== Proteins of the soluble fraction of Dinoroseobacter shibae cells [1-215 of 2588] ==

Dinoroseobacter shibae is a marine Roseobacter-group bacterium that can use light energy while growing heterotrophically. Cells were grown in the dark in defined seawater medium with succinate to late exponential phase, then broken mechanically. The soluble proteins, cytoplasmic and periplasmic, were kept after membranes were removed by ultracentrifugation.

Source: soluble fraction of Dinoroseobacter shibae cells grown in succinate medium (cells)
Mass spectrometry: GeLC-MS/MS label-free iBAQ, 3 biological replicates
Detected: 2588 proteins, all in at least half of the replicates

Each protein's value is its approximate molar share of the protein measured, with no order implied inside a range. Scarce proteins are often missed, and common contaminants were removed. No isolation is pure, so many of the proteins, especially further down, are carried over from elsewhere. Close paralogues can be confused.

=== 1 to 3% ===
atpD2, ATP synthase subunit beta 2
Dshi_2021, putative binding protein component of ABC iron[Dinoroseobacter shibae DFL-12 DSM 16493]
groEL, Chaperonin GroEL
ndk, Nucleoside diphosphate kinase
tuf1, Elongation factor Tu

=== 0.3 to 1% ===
atpA2, ATP synthase subunit alpha 2
dapD, 2,3,4,5-tetrahydropyridine-2,6-dicarboxylate N-succinyltransferase
Dshi_0081, 3-isopropylmalate dehydrogenase[Dinoroseobacter shibae DFL-12 DSM 16493]
Dshi_0216, electron transfer flavoprotein alpha subunit[Dinoroseobacter shibae DFL-12 DSM 16493]
Dshi_0217, electron transfer flavoprotein beta subunit[Dinoroseobacter shibae DFL-12 DSM 16493]
Dshi_0309, DNA-directed RNA polymerase, alpha subunit[Dinoroseobacter shibae DFL-12 DSM 16493]
Dshi_0318, glutamate/glutamine/aspartate/asparagine ABC[Dinoroseobacter shibae DFL-12 DSM 16493]
Dshi_0762, aminotransferase class I and II[Dinoroseobacter shibae DFL-12 DSM 16493]
Dshi_0793, O-acetylhomoserine/O-acetylserine sulfhydrylase[Dinoroseobacter shibae DFL-12 DSM 16493]
Dshi_0821, glycine hydroxymethyltransferase[Dinoroseobacter shibae DFL-12 DSM 16493]
Dshi_0825, AMP-dependent synthetase and ligase[Dinoroseobacter shibae DFL-12 DSM 16493]
Dshi_0872, extracellular solute-binding protein family 5[Dinoroseobacter shibae DFL-12 DSM 16493]
Dshi_0915, phosphomethylpyrimidine kinase[Dinoroseobacter shibae DFL-12 DSM 16493]
Dshi_1012, methionine adenosyltransferase[Dinoroseobacter shibae DFL-12 DSM 16493]
Dshi_1067, superoxide dismutase[Dinoroseobacter shibae DFL-12 DSM 16493]
Dshi_1195, TRAP transporter solute receptor[Dinoroseobacter shibae DFL-12 DSM 16493]
Dshi_1443, TRAP transporter solute receptor[Dinoroseobacter shibae DFL-12 DSM 16493]
Dshi_1460, ribosomal protein L21[Dinoroseobacter shibae DFL-12 DSM 16493]
Dshi_1643, bacterial DNA recombination[Dinoroseobacter shibae DFL-12 DSM 16493]
Dshi_1839, glutamine synthetase[Dinoroseobacter shibae DFL-12 DSM 16493]
Dshi_1960, phosphodiesterase/nucleotide pyrophosphatase[Dinoroseobacter shibae DFL-12 DSM 16493]
Dshi_2156, fructose-bisphosphate aldolase[Dinoroseobacter shibae DFL-12 DSM 16493]
Dshi_2182, putative 3-oxoacyl-[acyl-carrier-protein][Dinoroseobacter shibae DFL-12 DSM 16493]
Dshi_2183, malonyl CoA-acyl carrier protein transacylase[Dinoroseobacter shibae DFL-12 DSM 16493]
Dshi_2704, porphobilinogen deaminase[Dinoroseobacter shibae DFL-12 DSM 16493]
Dshi_2878, succinyl-CoA synthetase beta chain[Dinoroseobacter shibae DFL-12 DSM 16493]
Dshi_2931, ribose-phosphate pyrophosphokinase[Dinoroseobacter shibae DFL-12 DSM 16493]
Dshi_3066, acetyl-CoA acetyltransferase[Dinoroseobacter shibae DFL-12 DSM 16493]
Dshi_3067, acetoacetyl-CoA reductase[Dinoroseobacter shibae DFL-12 DSM 16493]
Dshi_3240, aspartate-semialdehyde dehydrogenase[Dinoroseobacter shibae DFL-12 DSM 16493]
Dshi_3318, D-3-phosphoglycerate dehydrogenase[Dinoroseobacter shibae DFL-12 DSM 16493]
Dshi_3426, adenosylhomocysteinase[Dinoroseobacter shibae DFL-12 DSM 16493]
Dshi_3571, chaperone protein dnaK[Dinoroseobacter shibae DFL-12 DSM 16493]
fusA, Elongation factor G
hemE, Uroporphyrinogen decarboxylase
ilvD, Dihydroxy-acid dehydratase
mdh, Malate dehydrogenase
napA, Periplasmic nitrate reductase
pckA, Phosphoenolpyruvate carboxykinase (ATP)
pepA, Probable cytosol aminopeptidase
rplY, Large ribosomal subunit protein bL25
secB, Protein-export protein SecB
tig, Trigger factor
tsf, Elongation factor Ts

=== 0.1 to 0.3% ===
apt, Adenine phosphoribosyltransferase
argG, Argininosuccinate synthase
aroA, 3-phosphoshikimate 1-carboxyvinyltransferase
clpP, ATP-dependent Clp protease proteolytic subunit
clpX, ATP-dependent Clp protease ATP-binding subunit ClpX
dapA, 4-hydroxy-tetrahydrodipicolinate synthase
Dshi_0019, GTP-binding protein TypA[Dinoroseobacter shibae DFL-12 DSM 16493]
Dshi_0064, peptidase U62 modulator of DNA gyrase[Dinoroseobacter shibae DFL-12 DSM 16493]
Dshi_0073, anti-sigma-factor antagonist[Dinoroseobacter shibae DFL-12 DSM 16493]
Dshi_0091, carboxyl-terminal protease[Dinoroseobacter shibae DFL-12 DSM 16493]
Dshi_0113, redoxin[Dinoroseobacter shibae DFL-12 DSM 16493]
Dshi_0143, nitrogen regulatory protein P-II[Dinoroseobacter shibae DFL-12 DSM 16493]
Dshi_0146, 3-mercaptopyruvate sulfurtransferase[Dinoroseobacter shibae DFL-12 DSM 16493]
Dshi_0160, cobalamin biosynthesis protein CobW[Dinoroseobacter shibae DFL-12 DSM 16493]
Dshi_0259, NusG antitermination factor[Dinoroseobacter shibae DFL-12 DSM 16493]
Dshi_0275, 30S ribosomal protein S10[Dinoroseobacter shibae DFL-12 DSM 16493]
Dshi_0299, 30S ribosomal protein S8[Dinoroseobacter shibae DFL-12 DSM 16493]
Dshi_0307, 30S ribosomal protein S13[Dinoroseobacter shibae DFL-12 DSM 16493]
Dshi_0563, iron-regulated protein[Dinoroseobacter shibae DFL-12 DSM 16493]
Dshi_0596, 2-isopropylmalate synthase[Dinoroseobacter shibae DFL-12 DSM 16493]
Dshi_0628, basic organic compound ABC-transporter[Dinoroseobacter shibae DFL-12 DSM 16493]
Dshi_0674, coproporphyrinogen 3 oxidase[Dinoroseobacter shibae DFL-12 DSM 16493]
Dshi_0798, acetylornithine and succinylornithine[Dinoroseobacter shibae DFL-12 DSM 16493]
Dshi_0826, malic protein NAD-binding[Dinoroseobacter shibae DFL-12 DSM 16493]
Dshi_0849, 5-Nucleotidase domain protein[Dinoroseobacter shibae DFL-12 DSM 16493]
Dshi_0891, cysteine synthase A[Dinoroseobacter shibae DFL-12 DSM 16493]
Dshi_0908, transcriptional activator[Dinoroseobacter shibae DFL-12 DSM 16493]
Dshi_0909, NMT1/THI5 like domain protein[Dinoroseobacter shibae DFL-12 DSM 16493]
Dshi_0912, thiazole biosynthesis family protein[Dinoroseobacter shibae DFL-12 DSM 16493]
Dshi_0954, GTP-binding protein YchF[Dinoroseobacter shibae DFL-12 DSM 16493]
Dshi_0979, histidinol dehydrogenase[Dinoroseobacter shibae DFL-12 DSM 16493]
Dshi_1009, beta-ketoacyl synthase[Dinoroseobacter shibae DFL-12 DSM 16493]
Dshi_1010, beta-hydroxyacyl-(acyl-carrier-protein)[Dinoroseobacter shibae DFL-12 DSM 16493]
Dshi_1025, ribosomal protein S1[Dinoroseobacter shibae DFL-12 DSM 16493]
Dshi_1074, homocysteine S-methyltransferase[Dinoroseobacter shibae DFL-12 DSM 16493]
Dshi_1095, aldehyde dehydrogenase[Dinoroseobacter shibae DFL-12 DSM 16493]
Dshi_1134, 3-oxoacid CoA-transferase, B subunit[Dinoroseobacter shibae DFL-12 DSM 16493]
Dshi_1136, 3-oxoacid CoA-transferase, A subunit[Dinoroseobacter shibae DFL-12 DSM 16493]
Dshi_1153, nitrite/sulfite reductase hemoprotein[Dinoroseobacter shibae DFL-12 DSM 16493]
Dshi_1172, peptide chain release factor 2[Dinoroseobacter shibae DFL-12 DSM 16493]
Dshi_1181, peptidase M20[Dinoroseobacter shibae DFL-12 DSM 16493]
Dshi_1217, AMP-dependent synthetase and ligase[Dinoroseobacter shibae DFL-12 DSM 16493]
Dshi_1280, aminotransferase class V[Dinoroseobacter shibae DFL-12 DSM 16493]
Dshi_1313, NADH-quinone oxidoreductase, E subunit[Dinoroseobacter shibae DFL-12 DSM 16493]
Dshi_1334, tetratricopeptide TPR_2 repeat protein[Dinoroseobacter shibae DFL-12 DSM 16493]
Dshi_1338, UspA domain protein[Dinoroseobacter shibae DFL-12 DSM 16493]
Dshi_1395, acetyl-CoA carboxylase[Dinoroseobacter shibae DFL-12 DSM 16493]
Dshi_1490, extracellular solute-binding protein family 5[Dinoroseobacter shibae DFL-12 DSM 16493]
Dshi_1508, cell cycle transcriptional regulator ctrA[Dinoroseobacter shibae DFL-12 DSM 16493]
Dshi_1522, putative periplasmic ligand-binding protein[Dinoroseobacter shibae DFL-12 DSM 16493]
Dshi_1526, phospho-2-dehydro-3-deoxyheptonate aldolase[Dinoroseobacter shibae DFL-12 DSM 16493]
Dshi_1544, short-chain dehydrogenase/reductase family[Dinoroseobacter shibae DFL-12 DSM 16493]
Dshi_1564, Ysc84 actin-binding domain-containing protein
Dshi_1601, 30S ribosomal protein S9[Dinoroseobacter shibae DFL-12 DSM 16493]
Dshi_1634, putative alpha/beta hydrolase[Dinoroseobacter shibae DFL-12 DSM 16493]
Dshi_1641, DUF1330 domain-containing protein
Dshi_1646, inosine-5-monophosphate dehydrogenase[Dinoroseobacter shibae DFL-12 DSM 16493]
Dshi_1679, Lipoprotein
Dshi_1713, phosphoribosylformylglycinamidine synthase II[Dinoroseobacter shibae DFL-12 DSM 16493]
Dshi_1728, arginyl-tRNA synthetase[Dinoroseobacter shibae DFL-12 DSM 16493]
Dshi_1738, transketolase 1[Dinoroseobacter shibae DFL-12 DSM 16493]
Dshi_1745, CBS domain-containing protein
Dshi_1747, acylating methylmalonate-semialdehyde[Dinoroseobacter shibae DFL-12 DSM 16493]
Dshi_1790, NADH dependent enoyl-[acyl-carrier-protein][Dinoroseobacter shibae DFL-12 DSM 16493]
Dshi_1806, citrate synthase[Dinoroseobacter shibae DFL-12 DSM 16493]
Dshi_1811, dihydrolipoyl dehydrogenase[Dinoroseobacter shibae DFL-12 DSM 16493]
Dshi_1842, adenylosuccinate lyase[Dinoroseobacter shibae DFL-12 DSM 16493]
Dshi_1900, phosphomannomutase/phosphoglucomutase[Dinoroseobacter shibae DFL-12 DSM 16493]
Dshi_1966, dihydrolipoyl dehydrogenase[Dinoroseobacter shibae DFL-12 DSM 16493]
Dshi_1967, dihydrolipoyllysine-residue acetyltransferase[Dinoroseobacter shibae DFL-12 DSM 16493]
Dshi_1968, pyruvate dehydrogenase E1 component[Dinoroseobacter shibae DFL-12 DSM 16493]
Dshi_1986, monomeric isocitrate dehydrogenase[Dinoroseobacter shibae DFL-12 DSM 16493]
Dshi_2014, sn-glycerol-3-phosphate-binding periplasmic[Dinoroseobacter shibae DFL-12 DSM 16493]
Dshi_2020, phosphoglucomutase[Dinoroseobacter shibae DFL-12 DSM 16493]
Dshi_2038, putative altronate hydrolase[Dinoroseobacter shibae DFL-12 DSM 16493]
Dshi_2061, aspartokinase[Dinoroseobacter shibae DFL-12 DSM 16493]
Dshi_2087, valyl-tRNA synthetase[Dinoroseobacter shibae DFL-12 DSM 16493]
Dshi_2099, putative Protein-L-isoaspartate[Dinoroseobacter shibae DFL-12 DSM 16493]
Dshi_2135, short chain dehydrogenase / reductase[Dinoroseobacter shibae DFL-12 DSM 16493]
Dshi_2138, LysM domain-containing protein
Dshi_2159, pyruvate dehydrogenase E1 component subunit[Dinoroseobacter shibae DFL-12 DSM 16493]
Dshi_2160, dihydrolipoyllysine-residue acetyltransferase[Dinoroseobacter shibae DFL-12 DSM 16493]
Dshi_2180, 3-oxoacyl-[acyl-carrier-protein] synthase 2[Dinoroseobacter shibae DFL-12 DSM 16493]
Dshi_2197, hypothetical protein[Dinoroseobacter shibae DFL-12 DSM 16493]
Dshi_2213, putative UspA domain protein[Dinoroseobacter shibae DFL-12 DSM 16493]
Dshi_2251, 3,4-dihydroxy-2-butanone 4-phosphate synthase[Dinoroseobacter shibae DFL-12 DSM 16493]
Dshi_2273, homoserine dehydrogenase[Dinoroseobacter shibae DFL-12 DSM 16493]
Dshi_2274, fructose-1,6-bisphosphatase class II[Dinoroseobacter shibae DFL-12 DSM 16493]
Dshi_2314, putative cysteine synthase A[Dinoroseobacter shibae DFL-12 DSM 16493]
Dshi_2334, fumarate hydratase class II[Dinoroseobacter shibae DFL-12 DSM 16493]
Dshi_2343, Uncharacterized protein
Dshi_2393, aminotransferase[Dinoroseobacter shibae DFL-12 DSM 16493]
Dshi_2416, cell division protein[Dinoroseobacter shibae DFL-12 DSM 16493]
Dshi_2654, thioredoxin reductase[Dinoroseobacter shibae DFL-12 DSM 16493]
Dshi_2656, putative bifunctional SAT/APS kinase: sulfate[Dinoroseobacter shibae DFL-12 DSM 16493]
Dshi_2658, putative carbon monoxide dehydrogenase[Dinoroseobacter shibae DFL-12 DSM 16493]
Dshi_2659, carbon monoxide dehydrogenase large chain[Dinoroseobacter shibae DFL-12 DSM 16493]
Dshi_2673, quinoprotein ethanol dehydrogenase precursor[Dinoroseobacter shibae DFL-12 DSM 16493]
Dshi_2711, aerobic cobaltochelatase subunit cobS[Dinoroseobacter shibae DFL-12 DSM 16493]
Dshi_2728, phosphoribosylamine--glycine ligase[Dinoroseobacter shibae DFL-12 DSM 16493]
Dshi_2731, ferredoxin-6[Dinoroseobacter shibae DFL-12 DSM 16493]
Dshi_2737, glutathione reductase[Dinoroseobacter shibae DFL-12 DSM 16493]
Dshi_2792, Toxic anion resistance protein
Dshi_2882, succinyl-CoA ligase
Dshi_2884, dihydrolipoyllysine-residue succinyltransferase[Dinoroseobacter shibae DFL-12 DSM 16493]
Dshi_2886, dihydrolipoyl dehydrogenase[Dinoroseobacter shibae DFL-12 DSM 16493]
Dshi_2887, NADP(+) dependentsuccinate-semialdehyde[Dinoroseobacter shibae DFL-12 DSM 16493]
Dshi_2924, pyrophosphate phospho-hydrolase[Dinoroseobacter shibae DFL-12 DSM 16493]
Dshi_3022, PfkB domain protein[Dinoroseobacter shibae DFL-12 DSM 16493]
Dshi_3111, arylsulfatase precursor[Dinoroseobacter shibae DFL-12 DSM 16493]
Dshi_3150, D-alanine aminotransferase[Dinoroseobacter shibae DFL-12 DSM 16493]
Dshi_3153, TRAP transporter - DctP subunit[Dinoroseobacter shibae DFL-12 DSM 16493]
Dshi_3288, DNA-binding protein HU[Dinoroseobacter shibae DFL-12 DSM 16493]
Dshi_3301, branched-chain amino acid aminotransferase[Dinoroseobacter shibae DFL-12 DSM 16493]
Dshi_3317, phosphoserine aminotransferase[Dinoroseobacter shibae DFL-12 DSM 16493]
Dshi_3374, DNA polymerase III subunit beta[Dinoroseobacter shibae DFL-12 DSM 16493]
Dshi_3430, photosynthetic apparatus regulatory protein[Dinoroseobacter shibae DFL-12 DSM 16493]
Dshi_3439, thioredoxin[Dinoroseobacter shibae DFL-12 DSM 16493]
Dshi_3525, photosynthetic reaction center cytochrome c[Dinoroseobacter shibae DFL-12 DSM 16493]
Dshi_3547, cytochrome c2[Dinoroseobacter shibae DFL-12 DSM 16493]
Dshi_3561, transcription elongation protein nusA[Dinoroseobacter shibae DFL-12 DSM 16493]
Dshi_3577, UTP-glucose-1-phosphate uridylyltransferase[Dinoroseobacter shibae DFL-12 DSM 16493]
Dshi_3583, SSU ribosomal protein S30P / sigma 54 modulation[Dinoroseobacter shibae DFL-12 DSM 16493]
Dshi_3841, NADP(+) dependent glutamate dehydrogenase[Dinoroseobacter shibae DFL-12 DSM 16493]
Dshi_4080, thiamine biosynthesis protein ThiC[Dinoroseobacter shibae DFL-12 DSM 16493]
Dshi_4142, GDP-L-fucose synthetase[Dinoroseobacter shibae DFL-12 DSM 16493]
Dshi_4177, acetamidase/formamidase[Dinoroseobacter shibae DFL-12 DSM 16493]
eno, Enolase
frr, Ribosome-recycling factor
gatA, Glutamyl-tRNA(Gln) amidotransferase subunit A
gatB, Aspartyl/glutamyl-tRNA(Asn/Gln) amidotransferase subunit B
gpmI, 2,3-bisphosphoglycerate-independent phosphoglycerate mutase
groES, Co-chaperonin GroES
guaA, GMP synthase [glutamine-hydrolyzing]
hisA, 1-(5-phosphoribosyl)-5-[(5-phosphoribosylamino)methylideneamino] imidazole-4-carboxamide isomerase
ilvC, Ketol-acid reductoisomerase (NADP(+))
ispG, 4-hydroxy-3-methylbut-2-en-1-yl diphosphate synthase (flavodoxin)
katG, Catalase-peroxidase
leuC, 3-isopropylmalate dehydratase large subunit
metG, Methionine--tRNA ligase
pgk, Phosphoglycerate kinase
pnp, Polyribonucleotide nucleotidyltransferase
proA, Gamma-glutamyl phosphate reductase
proS, Proline--tRNA ligase
purA, Adenylosuccinate synthetase
purH, Bifunctional purine biosynthesis protein PurH
rplA, Large ribosomal subunit protein uL1
rplC, Large ribosomal subunit protein uL3
rplD, Large ribosomal subunit protein uL4
rplE, Large ribosomal subunit protein uL5
rplI, Large ribosomal subunit protein bL9
rplK, Large ribosomal subunit protein uL11
rplN, Large ribosomal subunit protein uL14
rplO, Large ribosomal subunit protein uL15
rplP, Large ribosomal subunit protein uL16
rpsB, Small ribosomal subunit protein uS2
rpsC, Small ribosomal subunit protein uS3
rpsD, Small ribosomal subunit protein uS4
rpsE, Small ribosomal subunit protein uS5
rpsF, Small ribosomal subunit protein bS6
rpsG, Small ribosomal subunit protein uS7
rpsN, Small ribosomal subunit protein uS14
rpsP, Small ribosomal subunit protein bS16
rpsS, Small ribosomal subunit protein uS19
tal, Probable transaldolase
ubiG, Ubiquinone biosynthesis O-methyltransferase

The chaperonin GroEL, elongation factors Tu, G and Ts and the catalytic subunits of ATP synthase lead the list, as is usual for a bacterial cytoplasm. Amino acid biosynthesis, tetrapyrrole synthesis and central carbon metabolism enzymes follow, together with periplasmic solute-binding proteins of ABC and TRAP transporters.